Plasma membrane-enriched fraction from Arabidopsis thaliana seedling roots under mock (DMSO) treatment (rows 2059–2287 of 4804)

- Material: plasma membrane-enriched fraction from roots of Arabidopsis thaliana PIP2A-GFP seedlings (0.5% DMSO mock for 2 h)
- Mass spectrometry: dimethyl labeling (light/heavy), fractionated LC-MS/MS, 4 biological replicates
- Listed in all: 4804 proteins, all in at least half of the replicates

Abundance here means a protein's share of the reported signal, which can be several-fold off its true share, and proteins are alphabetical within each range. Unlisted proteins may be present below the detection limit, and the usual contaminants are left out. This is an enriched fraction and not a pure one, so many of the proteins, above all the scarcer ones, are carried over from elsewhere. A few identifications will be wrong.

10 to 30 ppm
Gene or accession,Accession,Protein,Usual location
AAAS,Q8GWR1,Aladin,nucleus and nuclear pore complex
AAPT2,O82568,Choline/ethanolaminephosphotransferase 2,membrane
ABCA1,Q84M24,ABC transporter A family member 1,membrane
ABCC12,Q9C8H0,ABC transporter C family member 12,membrane
ABCG14,Q9C6W5,ABC transporter G family member 14,cell membrane
ABCG6,Q9FNB5,ABC transporter G family member 6,membrane
ACLA-1,Q9SGY2,ATP-citrate synthase alpha chain protein 1,cytoplasm and cytosol
AGO1,O04379,Protein argonaute 1,cytoplasm
ALAAT1,F4I7I0,"Alanine aminotransferase 1, mitochondrial",mitochondrion
AP17,Q84WL9,AP-2 complex subunit sigma,cell membrane and membrane
APG,Q9LU14,GDSL esterase/lipase APG,secreted
APX5,Q7XZP5,"L-ascorbate peroxidase 5, peroxisomal",peroxisome
ARAC1/ARAC6,Q38902,Rac-like GTP-binding protein ARAC1,cytoplasm and membrane
At1g05060,AT1G05060,unknown protein,
At1g09620,F4I116,"Leucine--tRNA ligase, cytoplasmic",cytoplasm and cytosol
At1g10140,AT1G10140,At1g10140,
AT1G13000,AT1G13000,Protein of unknown function (DUF707),
At1g14960,AT1G14960,Polyketide cyclase/dehydrase and lipid transport superfamily protein,
AT1G21480,AT1G21480,Exostosin family protein,
At1g26690,Q9LQY3,Transmembrane emp24 domain-containing protein p24delta9,endoplasmic reticulum and Golgi
At1g33590,AT1G33590,Leucine-rich repeat (LRR) family protein,
AT1G48620.1,AT1G48620.1,high mobility group A5,
At1g51860,C0LGG4,Probable LRR receptor-like serine/threonine-protein kinase At1g51860,membrane
At1g51890,C0LGG6,Probable LRR receptor-like protein kinase At1g51890,cell membrane
At1g52600,AT1G52600,Peptidase S24/S26A/S26B/S26C family protein,
At1g54610,Q9ZVM9,Probable serine/threonine-protein kinase At1g54610,
At1g54730,Q3ECP7,Sugar transporter ERD6-like 5,membrane
At1g56680,AT1G56680,Chitinase family protein,
At1g61900,Q8GUI4,Uncharacterized GPI-anchored protein At1g61900,cell membrane
At1g65020,AT1G65020,FUNCTIONS IN: molecular_function unknown,
AT2G01460,AT2G01460,P-loop containing nucleoside triphosphate hydrolases superfamily protein,
At2g18193,Q8GW96,AAA-ATPase At2g18193,membrane
At2g28990,O81069,Probable leucine-rich repeat receptor-like protein kinase At2g28990,membrane
At2g29900,Q9SIK7,Presenilin-like protein At2g29900,endoplasmic reticulum and Golgi
AT2G36410,AT2G36410,Family of unknown function (DUF662),
AT2G40316.1,AT2G40316.1,FUNCTIONS IN: molecular_function unknown,
AT2G41705,AT2G41705,camphor resistance CrcB family protein,
AT2G47640,AT2G47640,Small nuclear ribonucleoprotein family protein,
AT3G02200,AT3G02200,Proteasome component (PCI) domain protein,
AT3G02510,AT3G02510,Regulator of chromosome condensation (RCC1) family protein,
At3g03305,Q0WVZ1,Putative metallophosphoesterase At3g03305,membrane
At3g05050,AT3G05050,Protein kinase superfamily protein,
At3g07320,AT3G07320,O-Glycosyl hydrolases family 17 protein,
At3g08980,AT3G08980,Peptidase S24/S26A/S26B/S26C family protein,
AT3G11400,AT3G11400,eukaryotic translation initiation factor 3G1,
AT3G12050,AT3G12050,Aha1 domain-containing protein,
At3g15980,Q8L828,Coatomer subunit beta'-3,cytoplasm and Golgi
At3g22850,AT3G22850,Aluminium induced protein with YGL and LRDR motifs,
AT3G24080,AT3G24080,KRR1 family protein,
At3g25680,AT3G25680,FUNCTIONS IN: molecular_function unknown,
AT3G27770,AT3G27770,unknown protein,
At3g42950,AT3G42950,Pectin lyase-like superfamily protein,
At3g46270,AT3G46270,receptor protein kinase-related,
AT3G49490.1,AT3G49490.1,unknown protein,
AT3G51580,AT3G51580,unknown protein,
At3g51890,F4J5M9,Clathrin light chain 3,cytoplasmic vesicle membrane and membrane
At3g52760,AT3G52760,Integral membrane Yip1 family protein,
AT3G56990.1,AT3G56990.1,embryo sac development arrest 7,
At3g59020,F4J738,Importin beta-like SAD2 homolog,cytoplasm and nucleus
At3g59500,AT3G59500,Integral membrane HRF1 family protein,
AT3G61870,AT3G61870,unknown protein,
At3g62450,AT3G62450,unknown protein,
At4g02010,AT4G02010,Protein kinase superfamily protein,
At4g10320,F4JLM5,"Isoleucine--tRNA ligase, cytoplasmic",cytoplasm and cytosol
At4g12980,Q9SV71,Cytochrome b561 and DOMON domain-containing protein At4g12980,membrane
AT4G15010,AT4G15010,Mitochondrial substrate carrier family protein,
AT4G17010.1,AT4G17010.1,unknown protein,
At4g17085,AT4G17085,Putative membrane lipoprotein,
At4g22080/At4g22090,O65456,Probable pectate lyase 16,
At4g25220,Q9SB41,Putative glycerol-3-phosphate transporter 2,membrane
At4g25870,AT4G25870,"Core-2/I-branching beta-1,6-N-acetylglucosaminyltransferase family protein",
At4g26620,AT4G26620,Sucrase/ferredoxin-like family protein,
At4g28200,AT4G28200,FUNCTIONS IN: molecular_function unknown,
AT4G30990,AT4G30990,ARM repeat superfamily protein,
At4g32130,Q8VY97,ER membrane protein complex subunit 7 homolog,membrane
At4g32390/At2g25520,Q9SUV2,Probable sugar phosphate/phosphate translocator At4g32390,membrane
At5g03700,Q9LZR8,PAN domain-containing protein At5g03700,membrane
AT5G08580.1,AT5G08580.1,Calcium-binding EF hand family protein,
AT5G09270,AT5G09270,unknown protein,
At5g10160,AT5G10160,Thioesterase superfamily protein,
At5g10770,Q8S9J6,Aspartyl protease family protein At5g10770,cell membrane
At5g15750,AT5G15750,Alpha-L RNA-binding motif/Ribosomal protein S4 family protein,
At5g20200,AT5G20200,nucleoporin-related,
At5g22020,AT5G22020,Calcium-dependent phosphotriesterase superfamily protein,
AT5G25754,AT5G25754,RNA polymerase I-associated factor PAF67,
AT5G37530.2,AT5G37530.2,NAD(P)-binding Rossmann-fold superfamily protein,
At5g39410,Q8LGI2,Probable mitochondrial saccharopine dehydrogenase-like oxidoreductase At5g39410,mitochondrion
AT5G45480.1,AT5G45480.1,Protein of unknown function (DUF594),
AT5G47020.1,AT5G47020.1,unknown protein,
AT5G48430.1,AT5G48430.1,Eukaryotic aspartyl protease family protein,
At5g48900,Q93WF1,Probable pectate lyase 20,
At5g49770,Q9LT96,Probable leucine-rich repeat receptor-like protein kinase At5g49770,membrane
AT5G52410,AT5G52410,INVOLVED IN: biological_process unknown,
ATJ2,P42825,Chaperone protein dnaJ 2,membrane
ATR2,Q9SUM3,NADPH--cytochrome P450 reductase 2,endoplasmic reticulum
BGAL6,Q9FFN4,Beta-galactosidase 6,secreted and extracellular space
BGLU15/BGLU13/BGLU12,O64879,Beta-glucosidase 15,secreted and extracellular space
C50,Q8GUN6,Chaperone protein dnaJ 50,endoplasmic reticulum
CAND1,Q8L5Y6,Cullin-associated NEDD8-dissociated protein 1,
CAX1,Q39253,Vacuolar cation/proton exchanger 1,vacuole
CCaP1,Q9SXE9,Cytosolic calcium-binding protein 1,cytoplasm and cytosol
CESA2,O48947,Cellulose synthase A catalytic subunit 2 [UDP-forming],cell membrane
CHI1,P41088,Chalcone--flavanone isomerase 1,
CHMP1B,Q9SSM4,ESCRT-related protein CHMP1B,cytoplasm and endosome membrane
COX6B-2/COX6B-3,Q945L0,Cytochrome c oxidase subunit 6b-2,mitochondrion
CPK23,Q9M101,Calcium-dependent protein kinase 23,membrane
CPK28,Q9FKW4,Calcium-dependent protein kinase 28,cell membrane
CPK5,Q38871,Calcium-dependent protein kinase 5,membrane
CRCK3,Q9ASQ5,Calmodulin-binding receptor-like cytoplasmic kinase 3,cytoplasm
CRK25,Q9M0X5,Cysteine-rich receptor-like protein kinase 25,membrane
CSP1,O65639,Cold shock protein 1,nucleus and cytoplasm
CSY4,P20115,"Citrate synthase 4, mitochondrial",mitochondrion
CYP83A1,P48421,Cytochrome P450 83A1,endoplasmic reticulum
DHAR2,Q9FRL8,Glutathione S-transferase DHAR2,cytoplasm and cytosol
DRG3,Q9SVA6,Developmentally-regulated G-protein 3,
DTX29,Q38956,Protein DETOXIFICATION 29,vacuole
DTX51,Q9SZE2,Protein DETOXIFICATION 51,endosome membrane and late endosome membrane
DUF2,F4I8W1,DUF724 domain-containing protein 2,
DWF5,Q9LDU6,7-dehydrocholesterol reductase,endoplasmic reticulum
EBP1,Q96327,ERBB-3 BINDING PROTEIN 1,nucleus
ECA3,Q9SY55,"Calcium-transporting ATPase 3, endoplasmic reticulum-type",Golgi and endosome membrane
ECT3,F4K1Z0,YTH domain-containing protein ECT3,cytoplasm
EIF(ISO)4G1,Q93ZT6,Eukaryotic translation initiation factor isoform 4G-1,
EIN2,Q9S814,Ethylene-insensitive protein 2,endoplasmic reticulum and nucleus
EMB1027,O23247,"Arginine--tRNA ligase, chloroplastic/mitochondrial",plastid and chloroplast
FBA3,Q9ZU52,"Fructose-bisphosphate aldolase 3, chloroplastic",plastid and chloroplast
FUT1,Q9SWH5,Galactoside 2-alpha-L-fucosyltransferase,Golgi
GAPA1/GAPA2,P25856,"Glyceraldehyde-3-phosphate dehydrogenase GAPA1, chloroplastic",plastid and chloroplast
GAUT10,Q9SKT6,Probable galacturonosyltransferase 10,Golgi
GAUT8,Q9LSG3,Galacturonosyltransferase 8,Golgi
GCS1,F4HTM3,Mannosyl-oligosaccharide glucosidase GCS1,endoplasmic reticulum
GGP1,Q9M0A7,Gamma-glutamyl peptidase 1,cytoplasm and cytosol
GPAT4,Q9LMM0,Glycerol-3-phosphate 2-O-acyltransferase 4,membrane
GXM2,Q9T0F7,Glucuronoxylan 4-O-methyltransferase 2,Golgi
HIPP26,Q9SZN7,Heavy metal-associated isoprenylated plant protein 26,nucleus and cell membrane
IMPA2,F4JL11,Importin subunit alpha-2,nucleus
IRX10L,Q940Q8,"Probable beta-1,4-xylosyltransferase IRX10L",Golgi
IRX14,Q8L707,"Beta-1,4-xylosyltransferase IRX14",Golgi
KTI4,Q8RXD5,Kunitz trypsin inhibitor 4,endoplasmic reticulum
LON2,O64948,"Lon protease homolog 2, peroxisomal",peroxisome
MAMYB,Q9ASQ2,Transcription factor MAMYB,endoplasmic reticulum and nucleus
MLO12,O80961,MLO-like protein 12,membrane
MLP329,Q9ZVF2,MLP-like protein 329,
MOT2,Q0WP36,Molybdate transporter 2,vacuole
MPP10,Q9FJY5,M phase phosphoprotein 10,nucleus and nucleolus
NBR1,Q9SB64,Protein NBR1 homolog,cytoplasm and vacuole
NET1D,F4HZB5,Protein NETWORKED 1D,
NPF2.5,Q9M172,Protein NRT1/ PTR FAMILY 2.5,membrane
NPF4.6,Q8H157,Protein NRT1/ PTR FAMILY 4.6,cell membrane
NPF5.15,Q9SK99,Protein NRT1/ PTR FAMILY 5.15,membrane
NPSN12,Q9LNH6,Novel plant SNARE 12,membrane
OSCA1.3,B5TYT3,Hyperosmolality-gated Ca2+ permeable channel 1.3,cell membrane
P4H10,F4JZ24,Probable prolyl 4-hydroxylase 10,endoplasmic reticulum
P4H4,Q8LAN3,Probable prolyl 4-hydroxylase 4,endoplasmic reticulum
PAA1,O81146,Proteasome subunit alpha type-6-A,cytoplasm and nucleus
PABN1,Q93VI4,Polyadenylate-binding protein 1,nucleus and cytoplasm
PAC1,O81148,Proteasome subunit alpha type-4-A,cytoplasm and nucleus
PAE1,O81149,Proteasome subunit alpha type-5-A,cytoplasm and nucleus
PAF1,P34066,Proteasome subunit alpha type-1-A,cytoplasm and nucleus
PAP26,Q949Y3,Bifunctional purple acid phosphatase 26,vacuole
PAS2,Q8VZB2,Very-long-chain (3R)-3-hydroxyacyl-CoA dehydratase PASTICCINO 2,endoplasmic reticulum and cytoplasm
PAT08,Q9SB58,Protein S-acyltransferase 8,cell membrane
PATROL1,Q8RX56,Protein unc-13 homolog,cytoplasm and cell membrane
PBA1,Q8LD27,Proteasome subunit beta type-6,cytoplasm and nucleus
PBD2,O24633,Proteasome subunit beta type-2-B,cytoplasm and nucleus
PBL16,Q9FM85,Probable serine/threonine-protein kinase PBL16,cell membrane
PBL5,Q9LQQ8,Probable serine/threonine-protein kinase PBL5,cell membrane
PCK1,Q9T074,Phosphoenolpyruvate carboxykinase (ATP) 1,cytoplasm
PDAT1,Q9FNA9,Phospholipid:diacylglycerol acyltransferase 1,membrane
PDLP2,Q6NM73,Plasmodesmata-located protein 2,cell membrane and cell junction
PER31,Q9LHA7,Peroxidase 31,secreted
PGRL1A,Q8H112,"PGR5-like protein 1A, chloroplastic",plastid and chloroplast
PHB7,Q9FFH5,"Prohibitin-7, mitochondrial",mitochondrion
PHF1,Q8GYE0,SEC12-like protein 1,endoplasmic reticulum
PME25,Q94CB1,Probable pectinesterase/pectinesterase inhibitor 25,secreted and cell wall
PP2A1/PP2A2,Q07099,Serine/threonine-protein phosphatase PP2A-1 catalytic subunit,cytoplasm
PPC6-1,Q9M8R7,Probable protein phosphatase 2C 33,
PSI1,Q9XID5,Protein PSK SIMULATOR 1,nucleus
QUA2,Q9C9Q8,Probable pectin methyltransferase QUA2,Golgi
RANBP1A,Q9LMK7,Ran-binding protein 1 homolog a,nucleus and nuclear pore complex
RBCS-1A,P10795,"Ribulose bisphosphate carboxylase small subunit 1A, chloroplastic",plastid and chloroplast
RBG6,Q9FZ84,Small ribosomal subunit protein mS86,mitochondrion
RER2,Q9C9Z3,"Protein RETICULATA-RELATED 2, chloroplastic",plastid and chloroplast
RH12,Q9M2E0,DEAD-box ATP-dependent RNA helicase 12,cytoplasm and p-body
RH37,Q84W89,DEAD-box ATP-dependent RNA helicase 37,
RH38,Q93ZG7,DEAD-box ATP-dependent RNA helicase 38,cytoplasm and nucleus
RPL29,Q9FJP3,Large ribosomal subunit protein uL29c,plastid and chloroplast
RPN10,P55034,26S proteasome non-ATPase regulatory subunit 4 homolog,
RPN12A,Q9SGW3,26S proteasome non-ATPase regulatory subunit 8 homolog A,
RPN9B,Q8GYA6,26S proteasome non-ATPase regulatory subunit 13 homolog B,
RPS12A,Q9S9P1,Small ribosomal subunit protein eS12z,
RPS12C,Q9SKZ3,Small ribosomal subunit protein eS12y,
rps8,P56801,Small ribosomal subunit protein uS8c,plastid and chloroplast
RWA4,Q9FXG3,Protein REDUCED WALL ACETYLATION 4,Golgi
RZ1A,Q9LIN3,Glycine-rich RNA-binding protein RZ1A,nucleus and cytoplasm
SCD1,Q8RXA7,DENN domain and WD repeat-containing protein SCD1,cell membrane and cytoplasmic vesicle
SDF2,Q93ZE8,Stromal cell-derived factor 2-like protein,endoplasmic reticulum
SEC10a,X5JA13,Exocyst complex component SEC10a,cytoplasm and cytosol
SEC5A,Q8S3U9,Exocyst complex component SEC5A,cytoplasm and cytosol
SEC6,Q94AI6,Exocyst complex component SEC6,cytoplasm and cytosol
SMD1B,Q9SY09,Small nuclear ribonucleoprotein SmD1b,nucleus and nucleolus
SUGTL4,Q9SCW7,Sugar transporter ERD6-like 1,membrane
SUS6,Q9FX32,Sucrose synthase 6,secreted and cell wall
SYP43,Q9SUJ1,Syntaxin-43,Golgi
TBL24,Q8H1R3,Protein trichome birefringence-like 24,membrane
TBL39,Q9SIN2,Protein trichome birefringence-like 39,membrane
TET7,Q9SUD4,Tetraspanin-7,membrane
TGD3,Q9AT00,"Protein TRIGALACTOSYLDIACYLGLYCEROL 3, chloroplastic",plastid and chloroplast
TIC20-II,O82251,"Protein TIC 20-II, chloroplastic",plastid and chloroplast
TIM14-1,Q8RV04,Mitochondrial import inner membrane translocase subunit TIM14-1,mitochondrion
TMN5,F4HW17,Transmembrane 9 superfamily member 5,endosome membrane and Golgi
TOM40-2,Q9SX55,Probable mitochondrial import receptor subunit TOM40-2,mitochondrion
TPT,Q9ZSR7,"Triose phosphate/phosphate translocator TPT, chloroplastic",plastid and chloroplast
U2B'',O22922,U2 small nuclear ribonucleoprotein B'',nucleus and cajal body
UBA2C,Q9LKA4,UBP1-associated protein 2C,nucleus
UGT73B4,Q7Y232,UDP-glycosyltransferase 73B4,
UGT85A2,Q9ZWJ3,UDP-glycosyltransferase 85A2,
UPF1,Q9FJR0,Regulator of nonsense transcripts 1 homolog,cytoplasm and p-body
URGT3,Q9FIH5,UDP-rhamnose/UDP-galactose transporter 3,Golgi
UXT3,Q8RXL8,UDP-xylose transporter 3,Golgi
VAD1,F4HVW5,"Protein VASCULAR ASSOCIATED DEATH 1, chloroplastic",membrane and plastid
WAKL17,Q9M092,Wall-associated receptor kinase-like 17,membrane
WAV2,Q8RXP6,Alpha/beta hydrolase domain-containing protein WAV2,cell membrane
WIN2,Q8RXV3,Probable protein phosphatase 2C 59,
WIT1,Q8L7E5,WPP domain-interacting tail-anchored protein 1,nucleus
XTH5,Q9XIW1,Probable xyloglucan endotransglucosylase/hydrolase protein 5,secreted and cell wall
XYLT,Q9LDH0,"Beta-1,2-xylosyltransferase",Golgi
YKT61,Q9ZRD6,VAMP-like protein YKT61,cell membrane
ZIFL1,Q94BZ1,Protein ZINC INDUCED FACILITATOR-LIKE 1,cell membrane and vacuole